aconitate hydratase (citB1), Haloferax volcanii

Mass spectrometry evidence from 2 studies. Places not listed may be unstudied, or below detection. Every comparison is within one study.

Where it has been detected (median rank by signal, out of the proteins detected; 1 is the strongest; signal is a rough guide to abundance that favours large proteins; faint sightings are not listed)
* cultured cells — no. 37 of 2200 (1 study)

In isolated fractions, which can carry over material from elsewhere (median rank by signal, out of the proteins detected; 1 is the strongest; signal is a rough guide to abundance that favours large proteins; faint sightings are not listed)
* cultured cells, soluble fraction — no. 47 of 2200 (1 study)
* cultured cells, membranes — no. 140 of 2200 (1 study)